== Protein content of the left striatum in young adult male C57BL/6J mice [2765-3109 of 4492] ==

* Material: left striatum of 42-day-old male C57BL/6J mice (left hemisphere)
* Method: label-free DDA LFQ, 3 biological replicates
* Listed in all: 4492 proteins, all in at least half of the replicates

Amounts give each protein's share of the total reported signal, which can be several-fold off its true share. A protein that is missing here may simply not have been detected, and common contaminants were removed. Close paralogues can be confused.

* Lrrc73, Gm88 protein [B2RWC4] — 18 ppm
* Reps1, RalBP1-associated Eps domain-containing protein 1 [O54916] — 18 ppm
* Cald1, Caldesmon 1 [E9QA15] — 18 ppm
* Phka1, Phosphorylase b kinase regulatory subunit alpha, skeletal muscle isoform [P18826] — 18 ppm
* Kcmf1, E3 ubiquitin-protein ligase KCMF1 [Q80UY2] — 18 ppm
* Adrm1, Proteasomal ubiquitin receptor ADRM1 [Q9JKV1] — 18 ppm
* Acin1, Apoptotic chromatin condensation inducer in the nucleus [Q9JIX8] — 18 ppm
* Cadps2, Calcium-dependent secretion activator 2 [Q8BYR5] — 18 ppm
* Nck2, Cytoplasmic protein NCK2 [O55033] — 18 ppm
* Cdh8, Cadherin-8 [P97291] — 18 ppm
* Htra2, Serine protease HTRA2, mitochondrial [Q9JIY5] — 18 ppm
* Rexo2, Oligoribonuclease, mitochondrial [Q9D8S4] — 18 ppm
* Mri1, Methylthioribose-1-phosphate isomerase [Q9CQT1] — 18 ppm
* Gfus, GDP-L-fucose synthase [P23591] — 18 ppm
* Btf3, Transcription factor BTF3 [Q64152] — 18 ppm
* Grk2, Beta-adrenergic receptor kinase 1 [Q99MK8] — 18 ppm
* Ranbp9, Ran-binding protein 9 [P69566] — 18 ppm
* Kcnb1, Potassium voltage-gated channel subfamily B member 1 [Q03717] — 18 ppm
* Hspb1, Heat shock protein beta-1 [P14602] — 18 ppm
* C2cd4c, C2 calcium-dependent domain-containing protein 4C [Q5HZI2] — 18 ppm
* Ankrd28, Serine/threonine-protein phosphatase 6 regulatory ankyrin repeat subunit A [Q505D1] — 18 ppm
* Pds5a, Sister chromatid cohesion protein PDS5 homolog A [Q6A026] — 18 ppm
* Rptor, Regulatory-associated protein of mTOR [Q8K4Q0] — 18 ppm
* Tp53bp1, TP53-binding protein 1 [P70399] — 18 ppm
* Haghl, Hydroxyacylglutathione hydrolase-like protein [Q9DB32] — 18 ppm
* Chmp5, Charged multivesicular body protein 5 [Q9D7S9] — 18 ppm
* Hmbs, Porphobilinogen deaminase [P22907] — 18 ppm
* Trappc9, Trafficking protein particle complex subunit 9 [Q3U0M1] — 18 ppm
* Ckap4, Cytoskeleton-associated protein 4 [Q8BMK4] — 18 ppm
* Mrps35, Small ribosomal subunit protein mS35 [Q8BJZ4] — 18 ppm
* Mlec, Malectin [Q6ZQI3] — 18 ppm
* Dpp8, Dipeptidyl peptidase 8 [Q80YA7] — 18 ppm
* Pcdh9, Pcdh9 protein [B2RXR7] — 18 ppm
* Smap, Small acidic protein [Q9R0P4] — 18 ppm
* Camk2n1, Calcium/calmodulin-dependent protein kinase II inhibitor 1 [Q6QWF9] — 18 ppm
* Nt5c3a, Cytosolic 5'-nucleotidase 3A [Q9D020] — 18 ppm
* Ptp4a1, Protein tyrosine phosphatase type IVA 1 [Q63739] — 18 ppm
* Scyl2, SCY1-like protein 2 [Q8CFE4] — 18 ppm
* Txndc12, Thioredoxin domain-containing protein 12 [Q9CQU0] — 18 ppm
* Ndufaf5, Arginine-hydroxylase NDUFAF5, mitochondrial [A2APY7] — 18 ppm
* Kalrn, Kalirin [A2CG49] — 18 ppm
* Ppm1g, Protein phosphatase 1G [Q61074] — 18 ppm
* Dmwd, Dystrophia myotonica WD repeat-containing protein [Q08274] — 18 ppm
* Rpl35a, Large ribosomal subunit protein eL33 [O55142] — 18 ppm
* Cd99l2, CD99 antigen-like protein 2 [Q8BIF0] — 18 ppm
* Adck1, AarF domain-containing protein kinase 1 [Q9D0L4] — 18 ppm
* Lmtk3, Serine/threonine-protein kinase LMTK3 [Q5XJV6] — 18 ppm
* Akap9, A-kinase anchor protein 9 [Q70FJ1] — 18 ppm
* Gng13, Guanine nucleotide-binding protein G(I)/G(S)/G(O) subunit gamma-13 [Q9JMF3] — 18 ppm
* Xpo5, Exportin-5 [Q924C1] — 18 ppm
* Kcnj4, Inward rectifier potassium channel 4 [P52189] — 18 ppm
* Bles03, UPF0696 protein C11orf68 homolog [Q8VD62] — 18 ppm
* Tceal3, Transcription elongation factor A protein-like 3 [Q8R0A5] — 18 ppm
* Mvd, Diphosphomevalonate decarboxylase [Q99JF5] — 18 ppm
* Ube4b, Ubiquitin conjugation factor E4 B [Q9ES00] — 18 ppm
* Rab9b, Ras-related protein Rab-9B [Q8BHH2] — 18 ppm
* Bckdhb, 2-oxoisovalerate dehydrogenase subunit beta, mitochondrial [Q6P3A8] — 18 ppm
* Bcar1, Breast cancer anti-estrogen resistance protein 1 [Q61140] — 18 ppm
* Diras1, GTP-binding protein Di-Ras1 [Q91Z61] — 18 ppm
* Tamm41, Phosphatidate cytidylyltransferase, mitochondrial [Q3TUH1] — 18 ppm
* Gstk1, Glutathione S-transferase kappa 1 [Q9DCM2] — 18 ppm
* Angel2, Protein angel homolog 2 [Q8K1C0] — 18 ppm
* Usp19, Ubiquitin carboxyl-terminal hydrolase 19 [Q3UJD6] — 17 ppm
* Ube2v2, Ubiquitin-conjugating enzyme E2 variant 2 [Q9D2M8] — 17 ppm
* Mbd3, Methyl-CpG-binding domain protein 3 [Q9Z2D8] — 17 ppm
* Agpat3, 1-acyl-sn-glycerol-3-phosphate acyltransferase gamma [Q9D517] — 17 ppm
* Anxa2, Annexin A2 [P07356] — 17 ppm
* Clstn3, Calsyntenin-3 [Q99JH7] — 17 ppm
* Phaf1, Phagosome assembly factor 1 [Q922R1] — 17 ppm
* Rab22a, Ras-related protein Rab-22A [P35285] — 17 ppm
* Mapk9, Mitogen-activated protein kinase 9 [Q9WTU6] — 17 ppm
* Tomm40l, Mitochondrial import receptor subunit TOM40B [Q9CZR3] — 17 ppm
* Matn4, Matrilin-4 [O89029] — 17 ppm
* Camsap1, Calmodulin-regulated spectrin-associated protein 1 [A2AHC3] — 17 ppm
* Snrpg, Small nuclear ribonucleoprotein G [P62309] — 17 ppm
* Metap1, Methionine aminopeptidase 1 [Q8BP48] — 17 ppm
* Ntrk3, NT-3 growth factor receptor [Q6VNS1] — 17 ppm
* Tacc1, Transforming acidic coiled-coil-containing protein 1 [Q6Y685] — 17 ppm
* Dpp9, Dipeptidyl peptidase 9 [Q8BVG4] — 17 ppm
* Cacna1a, Voltage-dependent P/Q-type calcium channel subunit alpha-1A [P97445] — 17 ppm
* Mrrf, Ribosome-recycling factor, mitochondrial [Q9D6S7] — 17 ppm
* Eif4ebp2, Eukaryotic translation initiation factor 4E-binding protein 2 [P70445] — 17 ppm
* Supv3l1, ATP-dependent RNA helicase SUPV3L1, mitochondrial [Q80YD1] — 17 ppm
* Fam171a1, Family with sequence similarity 171, member A1 [A2ATL0] — 17 ppm
* Plch2, 1-phosphatidylinositol 4,5-bisphosphate phosphodiesterase eta-2 [A2AP18] — 17 ppm
* Isca1, Iron-sulfur cluster assembly 1 homolog, mitochondrial [Q9D924] — 17 ppm
* Hax1, HCLS1-associated protein X-1 [O35387] — 17 ppm
* Ubl4a, Ubiquitin-like protein 4A [P21126] — 17 ppm
* Nagk, N-acetyl-D-glucosamine kinase [Q9QZ08] — 17 ppm
* Mcat, Malonyl-CoA-acyl carrier protein transacylase, mitochondrial [Q8R3F5] — 17 ppm
* RO60, RNA-binding protein Ro60 [O08848] — 17 ppm
* Ipo4, Importin-4 [Q8VI75] — 17 ppm
* Nck1, SH2/SH3 adapter protein Nck1 [Q99M51] — 17 ppm
* Lars2, Probable leucine--tRNA ligase, mitochondrial [Q8VDC0] — 17 ppm
* Ryr3, Ryanodine receptor 3 [A2AGL3] — 17 ppm
* Cr1l, Complement component receptor 1-like protein [Q64735] — 17 ppm
* Elmo2, Engulfment and cell motility protein 2 [Q8BHL5] — 17 ppm
* Mt2, Metallothionein-2 [P02798] — 17 ppm
* Mrps31, Small ribosomal subunit protein mS31 [Q61733] — 17 ppm
* Tns3, Tensin-3 [Q5SSZ5] — 17 ppm
* Pacs2, Phosphofurin acidic cluster sorting protein 2 [Q3V3Q7] — 17 ppm
* Itga6, Integrin alpha-6 [Q61739] — 17 ppm
* Dock9, Dedicator of cytokinesis protein 9 [Q8BIK4] — 17 ppm
* Dnajb2, DnaJ homolog subfamily B member 2 [Q9QYI5] — 17 ppm
* Uap1l1, UDP-N-acetylhexosamine pyrophosphorylase-like protein 1 [Q3TW96] — 17 ppm
* Ube2z, Ubiquitin-conjugating enzyme E2 Z [Q3UE37] — 17 ppm
* Adam11, Disintegrin and metalloproteinase domain-containing protein 11 [Q9R1V4] — 17 ppm
* Pik3r1, Phosphatidylinositol 3-kinase regulatory subunit alpha [P26450] — 17 ppm
* Ndufaf7, Protein arginine methyltransferase NDUFAF7, mitochondrial [Q9CWG8] — 17 ppm
* Triap1, TP53-regulated inhibitor of apoptosis 1 [Q9D8Z2] — 17 ppm
* Chn1, N-chimaerin [Q91V57] — 17 ppm
* Map7, Ensconsin [O88735] — 17 ppm
* Elp1, Elongator complex protein 1 [Q7TT37] — 17 ppm
* Dock10, Dedicator of cytokinesis protein 10 [Q8BZN6] — 17 ppm
* Rbm25, RNA-binding protein 25 [B2RY56] — 17 ppm
* Oxsm, 3-oxoacyl-[acyl-carrier-protein] synthase, mitochondrial [Q9D404] — 17 ppm
* Srp72, Signal recognition particle subunit SRP72 [F8VQC1] — 17 ppm
* Nras, GTPase NRas [P08556] — 17 ppm
* Fgb, Fibrinogen beta chain [Q8K0E8] — 17 ppm
* Kifbp, KIF-binding protein [Q6ZPU9] — 17 ppm
* Pcdh7, Protocadherin 7 [E9Q2S0] — 16 ppm
* Fam169a, Soluble lamin-associated protein of 75 kDa [Q5XG69] — 16 ppm
* Rundc3a, RUN domain-containing protein 3A [O08576] — 16 ppm
* Rheb, GTP-binding protein Rheb [Q921J2] — 16 ppm
* Rhot2, Mitochondrial Rho GTPase 2 [Q8JZN7] — 16 ppm
* Marchf5, E3 ubiquitin-protein ligase MARCHF5 [Q3KNM2] — 16 ppm
* Tmed9, Transmembrane emp24 domain-containing protein 9 [Q99KF1] — 16 ppm
* Mrpl37, Large ribosomal subunit protein mL37 [Q921S7] — 16 ppm
* Faim2, Protein lifeguard 2 [Q8K097] — 16 ppm
* Pcdha7, Protocadherin alpha-7 [Q91Y13] — 16 ppm
* Nlgn1, Neuroligin-1 [Q99K10] — 16 ppm
* Ppp1r12c, Protein phosphatase 1 regulatory subunit 12C [Q3UMT1] — 16 ppm
* Trmt112, Multifunctional methyltransferase subunit TRM112-like protein [Q9DCG9] — 16 ppm, found in 2 of 3
* Ccdc22, Coiled-coil domain-containing protein 22 [Q9JIG7] — 16 ppm
* Ptgds, Prostaglandin-H2 D-isomerase [O09114] — 16 ppm
* Gm45208, PRA1 family protein [A0A140LJ36] — 16 ppm
* Smpdl3b, Acid sphingomyelinase-like phosphodiesterase 3b [P58242] — 16 ppm
* Cisd2, CDGSH iron-sulfur domain-containing protein 2 [Q9CQB5] — 16 ppm
* Ggct, Gamma-glutamylcyclotransferase [Q9D7X8] — 16 ppm
* Sra1, Steroid receptor RNA activator 1 [Q80VJ2] — 16 ppm
* Grik2, Glutamate receptor ionotropic, kainate 2 [P39087] — 16 ppm
* Fnta, Protein farnesyltransferase/geranylgeranyltransferase type-1 subunit alpha [Q61239] — 16 ppm
* Babam2, BRISC and BRCA1-A complex member 2 [Q8K3W0] — 16 ppm
* Mix23, Protein MIX23 [Q8R3Q6] — 16 ppm
* Pick1, PRKCA-binding protein [Q62083] — 16 ppm
* Rac3, Ras-related C3 botulinum toxin substrate 3 [P60764] — 16 ppm
* Pik3c3, Phosphatidylinositol 3-kinase catalytic subunit type 3 [Q6PF93] — 16 ppm
* Dop1b, Protein DOP1B [Q3UHQ6] — 16 ppm
* Cdc42ep4, Cdc42 effector protein 4 [Q9JM96] — 16 ppm
* Rpe, Ribulose-phosphate 3-epimerase [Q8VEE0] — 16 ppm
* Ermp1, Endoplasmic reticulum metallopeptidase 1 [Q3UVK0] — 16 ppm
* Shisa9, Protein shisa-9 [Q9CZN4] — 16 ppm
* Iscu, Iron-sulfur cluster assembly enzyme ISCU [Q9D7P6] — 16 ppm
* Mrps9, Small ribosomal subunit protein uS9m [Q9D7N3] — 16 ppm
* Arhgap39, Rho GTPase-activating protein 39 [P59281] — 16 ppm
* Ptpre, Receptor-type tyrosine-protein phosphatase epsilon [P49446] — 16 ppm
* Hectd3, E3 ubiquitin-protein ligase HECTD3 [Q3U487] — 16 ppm
* Grsf1, G-rich sequence factor 1 [Q8C5Q4] — 16 ppm
* Efnb1, Ephrin-B1 [P52795] — 16 ppm
* Snrk, SNF-related serine/threonine-protein kinase [Q8VDU5] — 16 ppm
* Cntn4, Contactin-4 [Q69Z26] — 16 ppm
* Aarsd1, Alanyl-tRNA editing protein Aarsd1 [Q3THG9] — 16 ppm
* Golga3, Golgin subfamily A member 3 [P55937] — 16 ppm
* Pakap, PALM2-AKAP2 fusion protein [O54931] — 16 ppm
* Tm9sf2, Transmembrane 9 superfamily member 2 [P58021] — 16 ppm
* Rab4a, Ras-related protein Rab-4A [P56371] — 16 ppm
* Mrpl38, Large ribosomal subunit protein mL38 [Q8K2M0] — 16 ppm
* Prrt1, Proline-rich transmembrane protein 1 [O35449] — 16 ppm
* Pdlim5, PDZ and LIM domain protein 5 [Q8CI51] — 16 ppm
* Bsdc1, BSD domain-containing protein 1 [Q80Y55] — 16 ppm
* Rars2, Probable arginine--tRNA ligase, mitochondrial [Q3U186] — 16 ppm
* Dock7, Dedicator of cytokinesis protein 7 [Q8R1A4] — 16 ppm
* Ppp4r4, Serine/threonine-protein phosphatase 4 regulatory subunit 4 [Q8C0Y0] — 16 ppm
* Trhde, Thyrotropin-releasing hormone-degrading ectoenzyme [Q8K093] — 16 ppm, found in 2 of 3
* Mdga2, MAM domain-containing glycosylphosphatidylinositol anchor protein 2 [P60755] — 16 ppm
* Pycr3, Pyrroline-5-carboxylate reductase 3 [Q9DCC4] — 16 ppm
* Evi5l, Ecotropic viral integration site 5-like [H3BKQ3] — 16 ppm
* Hectd1, E3 ubiquitin-protein ligase HECTD1 [Q69ZR2] — 16 ppm
* Kifap3, Kinesin-associated protein 3 [P70188] — 16 ppm
* Pja2, E3 ubiquitin-protein ligase Praja-2 [Q80U04] — 16 ppm
* Mvb12b, Multivesicular body subunit 12B [Q6KAU4] — 16 ppm
* Asic1, Acid-sensing ion channel 1 [Q6NXK8] — 16 ppm
* Kyat1, Kynurenine--oxoglutarate transaminase 1 [Q8BTY1] — 16 ppm
* Gabrb2, Gamma-aminobutyric acid receptor subunit beta-2 [P63137] — 16 ppm
* Nt5m, 5'(3')-deoxyribonucleotidase, mitochondrial [Q8VCE6] — 16 ppm
* Clmn, Calmin [Q8C5W0] — 16 ppm
* Fnbp1, Formin-binding protein 1 [Q80TY0] — 16 ppm
* Arhgef11, Rho guanine nucleotide exchange factor (GEF) 11 [Q68FM7] — 15 ppm
* Dkc1, H/ACA ribonucleoprotein complex subunit DKC1 [Q9ESX5] — 15 ppm
* Plbd2, Putative phospholipase B-like 2 [Q3TCN2] — 15 ppm
* Prex1, Phosphatidylinositol 3,4,5-trisphosphate-dependent Rac exchanger 1 protein [Q69ZK0] — 15 ppm
* Tmem121b, Transmembrane protein 121B [Q99MX7] — 15 ppm
* Mtmr9, Myotubularin-related protein 9 [Q9Z2D0] — 15 ppm
* Stk24, Serine/threonine-protein kinase 24 [Q99KH8] — 15 ppm
* Lingo3, Leucine-rich repeat and immunoglobulin-like domain-containing nogo receptor-interacting protein 3 [Q6GQU6] — 15 ppm
* Lman1, Protein ERGIC-53 [Q9D0F3] — 15 ppm
* Snu13, NHP2-like protein 1 [Q9D0T1] — 15 ppm
* Cbx1, Chromobox protein homolog 1 [P83917] — 15 ppm
* Aamdc, Mth938 domain-containing protein [Q8R0P4] — 15 ppm
* Fundc2, FUN14 domain-containing protein 2 [Q9D6K8] — 15 ppm
* Pip5k1a, Phosphatidylinositol 4-phosphate 5-kinase type-1 alpha [P70182] — 15 ppm
* Mycbp, c-Myc-binding protein [Q9EQS3] — 15 ppm
* Eif2b2, Translation initiation factor eIF2B subunit beta [Q99LD9] — 15 ppm
* Tcerg1, Transcription elongation regulator 1 [Q8CGF7] — 15 ppm
* Myg1, MYG1 exonuclease [Q9JK81] — 15 ppm
* Dap3, Small ribosomal subunit protein mS29 [Q9ER88] — 15 ppm
* Cdh10, Cadherin-10 [P70408] — 15 ppm
* Prune2, Protein prune homolog 2 [Q52KR3] — 15 ppm
* Dhrs4, Dehydrogenase/reductase SDR family member 4 [Q99LB2] — 15 ppm
* Agfg2, Arf-GAP domain and FG repeat-containing protein 2 [Q80WC7] — 15 ppm
* Bcat2, Branched-chain-amino-acid aminotransferase, mitochondrial [O35855] — 15 ppm
* Tmem33, Transmembrane protein 33 [Q9CR67] — 15 ppm
* Hcn2, Potassium/sodium hyperpolarization-activated cyclic nucleotide-gated channel 2 [O88703] — 15 ppm
* Ddx3y, ATP-dependent RNA helicase DDX3Y [Q62095] — 15 ppm
* QNG1, Queuosine 5'-phosphate N-glycosylase/hydrolase [G3X8U3] — 15 ppm
* Cisd3, CDGSH iron-sulfur domain-containing protein 3, mitochondrial [B1AR13] — 15 ppm
* Rpl37a, Large ribosomal subunit protein eL43 [P61514] — 15 ppm
* Trappc2, Trafficking protein particle complex subunit 2 [Q9CQP2] — 15 ppm
* Cfap418, Cilia- and flagella-associated protein 418 [Q3UJP5] — 15 ppm
* Ripor1, Rho family-interacting cell polarization regulator 1 [Q68FE6] — 15 ppm
* Pllp, Plasmolipin [Q9DCU2] — 15 ppm
* Smyd5, Protein-lysine N-trimethyltransferase SMYD5 [Q3TYX3] — 15 ppm
* Mblac2, Acyl-coenzyme A thioesterase MBLAC2 [Q8BL86] — 15 ppm
* Cnot9, CCR4-NOT transcription complex subunit 9 [Q9JKY0] — 15 ppm
* Setd3, Actin-histidine N-methyltransferase [Q91WC0] — 15 ppm
* Ddx19a, ATP-dependent RNA helicase DDX19A [Q61655] — 15 ppm
* Taok2, Serine/threonine-protein kinase TAO2 [Q6ZQ29] — 15 ppm
* Crot, Peroxisomal carnitine O-octanoyltransferase [Q9DC50] — 15 ppm
* Slc30a1, Proton-coupled zinc antiporter SLC30A1 [Q60738] — 15 ppm
* Pgbd5, PiggyBac transposable element-derived protein 5 [D3YZI9] — 15 ppm
* Iqsec3, IQ motif and SEC7 domain-containing protein 3 [Q3TES0] — 15 ppm
* Rabgef1, Rab5 GDP/GTP exchange factor [Q9JM13] — 15 ppm
* Mtfp1, Mitochondrial fission process protein 1 [Q9CRB8] — 15 ppm
* Cc2d1a, Coiled-coil and C2 domain-containing protein 1A [Q8K1A6] — 15 ppm
* Stxbp3, Syntaxin-binding protein 3 [Q60770] — 15 ppm
* Pde6d, Retinal rod rhodopsin-sensitive cGMP 3',5'-cyclic phosphodiesterase subunit delta [O55057] — 14 ppm
* Erbin, Erbin [Q80TH2] — 14 ppm
* Extl2, Exostosin-like 2 [Q9ES89] — 14 ppm
* Shc3, SHC-transforming protein 3 [Q61120] — 14 ppm
* Anxa11, Annexin A11 [P97384] — 14 ppm
* Nup133, Nuclear pore complex protein Nup133 [Q8R0G9] — 14 ppm
* Tbc1d15, TBC1 domain family member 15 [Q9CXF4] — 14 ppm
* Cox7a2l, Cytochrome c oxidase subunit 7A2-like, mitochondrial [Q99KD6] — 14 ppm
* Efnb2, Ephrin-B2 [P52800] — 14 ppm
* Timm8b, Mitochondrial import inner membrane translocase subunit Tim8 B [P62077] — 14 ppm
* Sec16a, Protein transport protein Sec16A [E9QAT4] — 14 ppm
* Ahnak2, AHNAK nucleoprotein 2 [E9PYB0] — 14 ppm
* Mlycd, Malonyl-CoA decarboxylase, mitochondrial [Q99J39] — 14 ppm
* Mtmr7, Phosphatidylinositol-3-phosphate phosphatase MTMR7 [Q9Z2C9] — 14 ppm
* Ehbp1, EH domain-binding protein 1 [Q69ZW3] — 14 ppm
* Usp46, Ubiquitin carboxyl-terminal hydrolase 46 [P62069] — 14 ppm
* Cirbp, Cold-inducible RNA-binding protein [P60824] — 14 ppm
* Purg, Purine-rich element-binding protein gamma [Q8R4E6] — 14 ppm
* Nt5c3b, 7-methylguanosine phosphate-specific 5'-nucleotidase [Q3UFY7] — 14 ppm
* Tmem14c, Transmembrane protein 14C [Q9CQN6] — 14 ppm
* Arfgef1, Brefeldin A-inhibited guanine nucleotide-exchange protein 1 [G3X9K3] — 14 ppm
* Sec61b, Protein transport protein Sec61 subunit beta [Q9CQS8] — 14 ppm
* Doc2a, Double C2-like domain-containing protein alpha [Q7TNF0] — 14 ppm
* Sf3b5, Splicing factor 3B subunit 5 [Q923D4] — 14 ppm
* Rnps1, RNA-binding protein with serine-rich domain 1 [Q99M28] — 14 ppm
* Papss1, Bifunctional 3'-phosphoadenosine 5'-phosphosulfate synthase 1 [Q60967] — 14 ppm
* Sh2b1, SH2B adapter protein 1 [Q91ZM2] — 14 ppm
* Nrxn2, Neurexin-2 [E9Q7X7] — 14 ppm
* Jup, Junction plakoglobin [Q02257] — 14 ppm
* Appl2, DCC-interacting protein 13-beta [Q8K3G9] — 14 ppm
* Gng10, Guanine nucleotide-binding protein G(I)/G(S)/G(O) subunit gamma-10 [Q9CXP8] — 14 ppm
* Clcn6, H(+)/Cl(-) exchange transporter 6 [O35454] — 14 ppm
* Usp24, Ubiquitin carboxyl-terminal hydrolase 24 [B1AY13] — 14 ppm
* Fkbp15, FK506-binding protein 15 [Q6P9Q6] — 14 ppm
* Lhfpl4, LHFPL tetraspan subfamily member 4 protein [Q5U4E0] — 14 ppm, found in 2 of 3
* Ptpmt1, Phosphatidylglycerophosphatase and protein-tyrosine phosphatase 1 [Q66GT5] — 14 ppm
* Maged1, Melanoma-associated antigen D1 [Q9QYH6] — 14 ppm
* Inpp5j, Phosphatidylinositol 4,5-bisphosphate 5-phosphatase A [P59644] — 14 ppm
* Trpv2, Transient receptor potential cation channel subfamily V member 2 [Q9WTR1] — 14 ppm
* Plcb3, 1-phosphatidylinositol 4,5-bisphosphate phosphodiesterase beta-3 [P51432] — 14 ppm
* Otud7b, OTU domain-containing protein 7B [B2RUR8] — 14 ppm
* Vwa5a, von Willebrand factor A domain-containing protein 5A [Q99KC8] — 14 ppm
* Pnn, Pinin [O35691] — 14 ppm
* Clcn4, H(+)/Cl(-) exchange transporter 4 [Q61418] — 14 ppm
* Slc9a6, Sodium/hydrogen exchanger 6 [A1L3P4] — 14 ppm
* Acbd6, Acyl-CoA-binding domain-containing protein 6 [Q9D061] — 14 ppm
* Cdk18, Cyclin-dependent kinase 18 [Q04899] — 14 ppm
* Sdc3, Syndecan-3 [Q64519] — 14 ppm
* Tagln2, Transgelin-2 [Q9WVA4] — 14 ppm
* Selenom, Selenoprotein M [Q8VHC3] — 14 ppm
* Fbxl15, F-box/LRR-repeat protein 15 [Q91W61] — 14 ppm
* Atp9a, Probable phospholipid-transporting ATPase IIA [O70228] — 14 ppm
* Echdc1, Ethylmalonyl-CoA decarboxylase [Q9D9V3] — 14 ppm
* Gale, UDP-glucose 4-epimerase [Q8R059] — 14 ppm
* Wbp11, WW domain-binding protein 11 [Q923D5] — 14 ppm
* Katnb1, Katanin p80 WD40 repeat-containing subunit B1 [Q8BG40] — 14 ppm
* Pithd1, PITH domain-containing protein 1 [Q8BWR2] — 14 ppm
* Rab23, Ras-related protein Rab-23 [P35288] — 14 ppm
* Mme, Neprilysin [Q61391] — 14 ppm
* Ctps1, CTP synthase 1 [P70698] — 14 ppm
* Ahnak, AHNAK nucleoprotein (desmoyokin) [E9Q616] — 14 ppm
* Bckdk, Branched-chain alpha-ketoacid dehydrogenase kinase [O55028] — 14 ppm
* Raly, RNA-binding protein Raly [Q64012] — 14 ppm
* Letmd1, LETM1 domain-containing protein 1 [Q924L1] — 14 ppm
* Map2k6, Dual specificity mitogen-activated protein kinase kinase 6 [P70236] — 14 ppm
* Trappc14, Trafficking protein particle complex subunit 14 [Q3UTZ3] — 14 ppm
* Gabra4, Gamma-aminobutyric acid receptor subunit alpha-4 [Q9D6F4] — 14 ppm
* Begain, Brain-enriched guanylate kinase-associated protein [Q68EF6] — 14 ppm
* Efnb3, Ephrin-B3 [O35393] — 14 ppm
* Adgrl2, Adhesion G protein-coupled receptor L2 [Q8JZZ7] — 14 ppm
* Znf326, DBIRD complex subunit ZNF326 [O88291] — 14 ppm
* Osbp2, Oxysterol-binding protein 2 [Q5QNQ6] — 14 ppm
* Hexa, Beta-hexosaminidase subunit alpha [P29416] — 14 ppm
* Xpnpep3, Xaa-Pro aminopeptidase 3 [B7ZMP1] — 14 ppm
* Apc, Adenomatous polyposis coli protein [Q61315] — 14 ppm
* Mlc1, Membrane protein MLC1 [Q8VHK5] — 14 ppm
* Fhip2a, FHF complex subunit HOOK interacting protein 2A [Q8CDM8] — 14 ppm
* Ubxn2b, UBX domain-containing protein 2B [Q0KL01] — 14 ppm
* Pgs1, CDP-diacylglycerol--glycerol-3-phosphate 3-phosphatidyltransferase, mitochondrial [Q8BHF7] — 14 ppm
* Kyat3, Kynurenine--oxoglutarate transaminase 3 [Q71RI9] — 14 ppm
* Dnajb1, DnaJ homolog subfamily B member 1 [Q9QYJ3] — 14 ppm
* Pianp, PILR alpha-associated neural protein [Q6P1B3] — 14 ppm
* Eif2b5, Translation initiation factor eIF2B subunit epsilon [Q8CHW4] — 13 ppm
* Cnot1, CCR4-NOT transcription complex subunit 1 [Q6ZQ08] — 13 ppm
* Dlgap1, Disks large-associated protein 1 [Q9D415] — 13 ppm
* Eif1ax/Eif1a, Eukaryotic translation initiation factor 1A, X-chromosomal [Q8BMJ3] — 13 ppm
* Mtcl1, Microtubule cross-linking factor 1 [H3BL83] — 13 ppm
* Tars2, Threonine--tRNA ligase, mitochondrial [Q3UQ84] — 13 ppm
* Mvk, Mevalonate kinase [Q9R008] — 13 ppm
* Erlin1, Erlin-1 [Q91X78] — 13 ppm
* Nudt9, ADP-ribose pyrophosphatase, mitochondrial [Q8BVU5] — 13 ppm
* Emc3, ER membrane protein complex subunit 3 [Q99KI3] — 13 ppm
* Fxr2, Uncharacterized protein [Q3TA75] — 13 ppm
* Cstf1, Cleavage stimulation factor subunit 1 [Q99LC2] — 13 ppm
* Jph3, Junctophilin-3 [Q9ET77] — 13 ppm
* Fmnl2, Formin-like protein 2 [A2APV2] — 13 ppm
* Wnk1, Serine/threonine-protein kinase WNK1 [P83741] — 13 ppm
* Pdxdc1, Pyridoxal-dependent decarboxylase domain-containing protein 1 [Q99K01] — 13 ppm
* Eif3m, Eukaryotic translation initiation factor 3 subunit M [Q99JX4] — 13 ppm
* Rasal2, RAS protein activator-like 2 [D3YUS5] — 13 ppm
* Snf8, Vacuolar-sorting protein SNF8 [Q9CZ28] — 13 ppm
* Rnf141, RING finger protein 141 [Q99MB7] — 13 ppm
* Rraga, Ras-related GTP-binding protein A [Q80X95] — 13 ppm
* Ssr1, Translocon-associated protein subunit alpha [Q9CY50] — 13 ppm
* Svip, Small VCP/p97-interacting protein [Q3UZP4] — 13 ppm
* Eif2a, Eukaryotic translation initiation factor 2A [Q8BJW6] — 13 ppm
* Ufl1, E3 UFM1-protein ligase 1 [Q8CCJ3] — 13 ppm
* Pfdn4, Prefoldin subunit 4 [E9Q6U4] — 13 ppm
* Cmip, C-Maf-inducing protein [Q9D486] — 13 ppm
* Maip1, m-AAA protease-interacting protein 1, mitochondrial [Q8BHE8] — 13 ppm